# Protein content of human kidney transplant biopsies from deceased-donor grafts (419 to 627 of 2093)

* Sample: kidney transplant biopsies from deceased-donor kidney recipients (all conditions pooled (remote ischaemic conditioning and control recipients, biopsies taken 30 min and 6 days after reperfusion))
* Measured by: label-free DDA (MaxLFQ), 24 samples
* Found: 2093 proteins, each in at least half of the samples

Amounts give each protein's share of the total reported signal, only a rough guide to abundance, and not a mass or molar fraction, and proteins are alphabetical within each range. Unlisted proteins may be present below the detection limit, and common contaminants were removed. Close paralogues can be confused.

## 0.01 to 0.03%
* ABHD14B – Putative protein-lysine deacylase ABHD14B [Q96IU4]
* ACADVL – Very long-chain specific acyl-CoA dehydrogenase, mitochondrial [P49748]
* ACSF2 – Medium-chain acyl-CoA ligase ACSF2, mitochondrial [Q96CM8]
* ACSM2A – Acyl-coenzyme A synthetase ACSM2A, mitochondrial [Q08AH3]
* ACSM2B – Acyl-coenzyme A synthetase ACSM2B, mitochondrial [Q68CK6]
* ACY3 – N-acyl-aromatic-L-amino acid amidohydrolase (carboxylate-forming) [Q96HD9]
* ADH1B/ADH1A/ADH1C – All-trans-retinol dehydrogenase [NAD(+)] ADH1B [P00325]
* AHCY – Adenosylhomocysteinase [P23526]
* AK3 – GTP:AMP phosphotransferase AK3, mitochondrial [Q9UIJ7]
* AKR1C3 – Aldo-keto reductase family 1 member C3 [P42330]
* AKR7A2 – Aflatoxin B1 aldehyde reductase member 2 [O43488]
* AQP1 – Aquaporin-1 [P29972]
* ARHGDIB – Rho GDP-dissociation inhibitor 2 [P52566]
* ATP1B1 – Sodium/potassium-transporting ATPase subunit beta-1 [P05026]
* ATP6V1A – V-type proton ATPase catalytic subunit A [P38606]
* ATP6V1G1 – V-type proton ATPase subunit G 1 [O75348]
* B2M – Beta-2-microglobulin [P61769]
* BBOX1 – Gamma-butyrobetaine dioxygenase [O75936]
* BCAT2 – Branched-chain-amino-acid aminotransferase, mitochondrial [O15382]
* BDH2 – Dehydrogenase/reductase SDR family member 6 [Q9BUT1]
* BPHL – Serine hydrolase BPHL [Q86WA6]
* C4BPA – C4b-binding protein alpha chain [P04003]
* CANX – Calnexin [P27824]
* CAPNS1 – Calpain small subunit 1 [P04632]
* CAPRIN1 – Caprin-1 [Q14444]
* CAPZB – F-actin-capping protein subunit beta [P47756]
* CCT2 – T-complex protein 1 subunit beta [P78371]
* CCT5 – T-complex protein 1 subunit epsilon [P48643]
* CD2AP – CD2-associated protein [Q9Y5K6]
* CDH16 – Cadherin-16 [O75309]
* CDV3 – Protein CDV3 homolog [Q9UKY7]
* CFB – Complement factor B [P00751]
* CFHR1 – Complement factor H-related protein 1 [Q03591]
* CFI – Complement factor I [P05156]
* CHCHD3 – MICOS complex subunit MIC19 [Q9NX63]
* CHDH – Choline dehydrogenase, mitochondrial [Q8NE62]
* CIRBP – Cold-inducible RNA-binding protein [Q14011]
* CLIC1 – Chloride intracellular channel protein 1 [O00299]
* CLTC – Clathrin heavy chain 1 [Q00610]
* CNN2 – Calponin-2 [Q99439]
* COL12A1 – Collagen alpha-1(XII) chain [Q99715]
* COL14A1 – Collagen alpha-1(XIV) chain [Q05707]
* COL15A1 – Collagen alpha-1(XV) chain [P39059]
* COL6A1 – Collagen alpha-1(VI) chain [P12109]
* COL6A2 – Collagen alpha-2(VI) chain [P12110]
* CRIP2 – Cysteine-rich protein 2 [P52943]
* CRK – Adapter molecule crk [P46108]
* CRYL1 – Lambda-crystallin homolog [Q9Y2S2]
* CSTB – Cystatin-B [P04080]
* CTSA – Lysosomal protective protein [P10619]
* CTSL – Procathepsin L [P07711]
* CUBN – Cubilin [O60494]
* DBN1 – Drebrin [Q16643]
* DCXR – L-xylulose reductase [Q7Z4W1]
* DDT/DDTL – D-dopachrome decarboxylase [P30046]
* DDX17 – Probable ATP-dependent RNA helicase DDX17 [Q92841]
* DES – Desmin [P17661]
* DPP7 – Dipeptidyl peptidase 2 [Q9UHL4]
* DPT – Dermatopontin [Q07507]
* DSTN – Destrin [P60981]
* ECI1 – Enoyl-CoA delta isomerase 1, mitochondrial [P42126]
* ECI2 – Enoyl-CoA delta isomerase 2 [O75521]
* EEF1D – Elongation factor 1-delta [P29692]
* EEF2 – Elongation factor 2 [P13639]
* EIF4B – Eukaryotic translation initiation factor 4B [P23588]
* EPS15L1 – Epidermal growth factor receptor substrate 15-like 1 [Q9UBC2]
* ERP44 – Endoplasmic reticulum resident protein 44 [Q9BS26]
* EWSR1 – RNA-binding protein EWS [Q01844]
* F2 – Prothrombin [P00734]
* FKBP1A – Peptidyl-prolyl cis-trans isomerase FKBP1A [P62942]
* FKBP4 – Peptidyl-prolyl cis-trans isomerase FKBP4 [Q02790]
* FUS – RNA-binding protein FUS [P35637]
* GAA – Lysosomal alpha-glucosidase [P10253]
* GLO1 – Lactoylglutathione lyase [Q04760]
* GLOD4 – Glyoxalase domain-containing protein 4 [Q9HC38]
* GLRX – Glutaredoxin-1 [P35754]
* GM2A – Ganglioside GM2 activator [P17900]
* GNPDA1 – Glucosamine-6-phosphate deaminase 1 [P46926]
* GOLGB1 – Golgin subfamily B member 1 [Q14789]
* GPI – Glucose-6-phosphate isomerase [P06744]
* GRB2 – Growth factor receptor-bound protein 2 [P62993]
* GRHPR – Glyoxylate reductase/hydroxypyruvate reductase [Q9UBQ7]
* GSTK1 – Glutathione S-transferase kappa 1 [Q9Y2Q3]
* H2AC14/H2AC12/H2AJ/… – Histone H2A type 1-J [Q99878]
* HCLS1 – Hematopoietic lineage cell-specific protein [P14317]
* HEBP2 – Heme-binding protein 2 [Q9Y5Z4]
* HNRNPAB – Heterogeneous nuclear ribonucleoprotein A/B [Q99729]
* HNRNPH1 – Heterogeneous nuclear ribonucleoprotein H [P31943]
* HNRNPL – Heterogeneous nuclear ribonucleoprotein L [P14866]
* HSP90AB1 – Heat shock protein HSP 90-beta [P08238]
* HSPA2 – Heat shock-related 70 kDa protein 2 [P54652]
* IGHA2 – Immunoglobulin heavy constant alpha 2 [P01877]
* IGHG4 – Immunoglobulin heavy constant gamma 4 [P01861]
* IGKV1-5 – Immunoglobulin kappa variable 1-5 [P01602]
* IQGAP1 – Ras GTPase-activating-like protein IQGAP1 [P46940]
* ITGB1 – Integrin beta-1 [P05556]
* JCHAIN – Immunoglobulin J chain [P01591]
* LAD1 – Ladinin-1 [O00515]
* LAMB2 – Laminin subunit beta-2 [P55268]
* LDHA – L-lactate dehydrogenase A chain [P00338]
* LETM1 – Mitochondrial proton/calcium exchanger protein [O95202]
* LGALS3 – Galectin-3 [P17931]
* LGMN – Legumain [Q99538]
* LMNA – Prelamin-A/C [P02545]
* LRPAP1 – Alpha-2-macroglobulin receptor-associated protein [P30533]
* LRRFIP1 – Leucine-rich repeat flightless-interacting protein 1 [Q32MZ4]
* LTF – Lactotransferrin [P02788]
* MAPRE1 – Microtubule-associated protein RP/EB family member 1 [Q15691]
* MARCKS – Myristoylated alanine-rich C-kinase substrate [P29966]
* MATR3 – Matrin-3 [P43243]
* MCCC2 – Methylcrotonoyl-CoA carboxylase beta chain, mitochondrial [Q9HCC0]
* MGAM – Maltase-glucoamylase [O43451]
* MIOX – Inositol oxygenase [Q9UGB7]
* MSRA – Mitochondrial peptide methionine sulfoxide reductase [Q9UJ68]
* MT-CO2 – Cytochrome c oxidase subunit 2 [P00403]
* MTHFD1 – C-1-tetrahydrofolate synthase, cytoplasmic [P11586]
* MYL9 – Myosin regulatory light polypeptide 9 [P24844]
* NACA – Nascent polypeptide-associated complex subunit alpha, muscle-specific form [E9PAV3]
* NAGA – Alpha-N-acetylgalactosaminidase [P17050]
* NAPRT – Nicotinate phosphoribosyltransferase [Q6XQN6]
* NDRG1 – Protein NDRG1 [Q92597]
* NDUFA2 – NADH dehydrogenase [ubiquinone] 1 alpha subcomplex subunit 2 [O43678]
* NDUFA5 – NADH dehydrogenase [ubiquinone] 1 alpha subcomplex subunit 5 [Q16718]
* NDUFAB1 – Acyl carrier protein, mitochondrial [O14561]
* NDUFB10 – NADH dehydrogenase [ubiquinone] 1 beta subcomplex subunit 10 [O96000]
* NDUFS3 – NADH dehydrogenase [ubiquinone] iron-sulfur protein 3, mitochondrial [O75489]
* NDUFS4 – NADH dehydrogenase [ubiquinone] iron-sulfur protein 4, mitochondrial [O43181]
* NEBL – Nebulette [O76041]
* NME2/NME2P1 – Nucleoside diphosphate kinase B [P22392]
* NNT – NAD(P) transhydrogenase, mitochondrial [Q13423]
* NUDT5 – ADP-sugar pyrophosphatase [Q9UKK9]
* OXCT1 – Succinyl-CoA:3-ketoacid coenzyme A transferase 1, mitochondrial [P55809]
* PABPC1/PABPC3 – Polyadenylate-binding protein 1 [P11940]
* PACSIN2 – Protein kinase C and casein kinase substrate in neurons protein 2 [Q9UNF0]
* PALLD – Palladin [Q8WX93]
* PALM2AKAP2 – PALM2-AKAP2 fusion protein [Q9Y2D5]
* PCBD1 – Pterin-4-alpha-carbinolamine dehydratase [P61457]
* PCBP1 – Poly(rC)-binding protein 1 [Q15365]
* PCCA – Propionyl-CoA carboxylase alpha chain, mitochondrial [P05165]
* PCYOX1 – Prenylcysteine oxidase 1 [Q9UHG3]
* PDCD6IP – Programmed cell death 6-interacting protein [Q8WUM4]
* PDHX – Pyruvate dehydrogenase protein X component, mitochondrial [O00330]
* PDZK1IP1 – PDZK1-interacting protein 1 [Q13113]
* PGAM1 – Phosphoglycerate mutase 1 [P18669]
* PHB2 – Prohibitin-2 [Q99623]
* PNPO – Pyridoxine-5'-phosphate oxidase [Q9NVS9]
* PPA2 – Inorganic pyrophosphatase 2, mitochondrial [Q9H2U2]
* PPIF – Peptidyl-prolyl cis-trans isomerase F, mitochondrial [P30405]
* PRCP – Lysosomal Pro-X carboxypeptidase [P42785]
* PRKAR2A – cAMP-dependent protein kinase type II-alpha regulatory subunit [P13861]
* PSMA3 – Proteasome subunit alpha type-3 [P25788]
* PSMB1 – Proteasome subunit beta type-1 [P20618]
* PSMB6 – Proteasome subunit beta type-6 [P28072]
* PSMB7 – Proteasome subunit beta type-7 [Q99436]
* PSMC1 – 26S proteasome regulatory subunit 4 [P62191]
* PSMC3 – 26S proteasome regulatory subunit 6A [P17980]
* PSMD4 – 26S proteasome non-ATPase regulatory subunit 4 [P55036]
* PSME1 – Proteasome activator complex subunit 1 [Q06323]
* PTER – N-acetyltaurine hydrolase [Q96BW5]
* PTGES3 – Prostaglandin E synthase 3 [Q15185]
* RANBP1 – Ran-specific GTPase-activating protein [P43487]
* RBM3 – RNA-binding protein 3 [P98179]
* RBMX – RNA-binding motif protein, X chromosome [P38159]
* RDX – Radixin [P35241]
* RENBP – N-acylglucosamine 2-epimerase [P51606]
* RNH1 – Ribonuclease inhibitor [P13489]
* RPS12 – Small ribosomal subunit protein eS12 [P25398]
* RPS19 – Small ribosomal subunit protein eS19 [P39019]
* RPS28 – Small ribosomal subunit protein eS28 [P62857]
* RTCB – RNA-splicing ligase RtcB homolog [Q9Y3I0]
* RTRAF – RNA transcription, translation and transport factor protein [Q9Y224]
* RUVBL2 – RuvB-like 2 [Q9Y230]
* S100A9 – Protein S100-A9 [P06702]
* SCRN2 – Secernin-2 [Q96FV2]
* SDC1 – Syndecan-1 [P18827]
* SEPTIN7 – Septin-7 [Q16181]
* SERBP1 – SERPINE1 mRNA-binding protein 1 [Q8NC51]
* SERPINF1 – Pigment epithelium-derived factor [P36955]
* SH3BGRL – Adapter SH3BGRL [O75368]
* SH3BGRL3 – SH3 domain-binding glutamic acid-rich-like protein 3 [Q9H299]
* SHTN1 – Shootin-1 [A0MZ66]
* SKP1 – S-phase kinase-associated protein 1 [P63208]
* SLC25A3 – Solute carrier family 25 member 3 [Q00325]
* SNX1 – Sorting nexin-1 [Q13596]
* SOD3 – Extracellular superoxide dismutase [Cu-Zn] [P08294]
* SORBS1 – Sorbin and SH3 domain-containing protein 1 [Q9BX66]
* SORBS3 – Vinexin [O60504]
* SSBP1 – Single-stranded DNA-binding protein, mitochondrial [Q04837]
* STOML2 – Stomatin-like protein 2, mitochondrial [Q9UJZ1]
* SUCLA2 – Succinate--CoA ligase [ADP-forming] subunit beta, mitochondrial [Q9P2R7]
* SUMF2 – Inactive C-alpha-formylglycine-generating enzyme 2 [Q8NBJ7]
* SYNPO – Synaptopodin [Q8N3V7]
* TBCA – Tubulin-specific chaperone A [O75347]
* TFG – Protein TFG [Q92734]
* TGFBI – Transforming growth factor-beta-induced protein ig-h3 [Q15582]
* TKFC – Triokinase/FMN cyclase [Q3LXA3]
* TNKS1BP1 – 182 kDa tankyrase-1-binding protein [Q9C0C2]
* TOLLIP – Toll-interacting protein [Q9H0E2]
* TPP1 – Tripeptidyl-peptidase 1 [O14773]
* TPT1 – Translationally-controlled tumor protein [P13693]
* TST – Thiosulfate sulfurtransferase [Q16762]
* TUBB – Tubulin beta chain [P07437]
* TUBB4B – Tubulin beta-4B chain [P68371]
* TXNDC17 – Thioredoxin domain-containing protein 17 [Q9BRA2]
* UBA1 – Ubiquitin-like modifier-activating enzyme 1 [P22314]
* UQCRFS1/UQCRFS1P1 – Cytochrome b-c1 complex subunit Rieske, mitochondrial [P47985]
* VDAC2 – Non-selective voltage-gated ion channel VDAC2 [P45880]
* YAP1 – Transcriptional coactivator YAP1 [P46937]
* YBX1 – Y-box-binding protein 1 [P67809]